# Drosophila melanogaster Tbc1d8-9 GH16847p [Q9VP46]

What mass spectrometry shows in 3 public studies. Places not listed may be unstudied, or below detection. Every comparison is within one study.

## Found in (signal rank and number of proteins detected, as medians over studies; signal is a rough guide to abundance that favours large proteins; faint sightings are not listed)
* prepupa — #1200 of 6900 (1 study)
* larva — #1400 of 5100 (2 studies, 1300 to 1500)
* testis — #2800 of 5700 (1 study)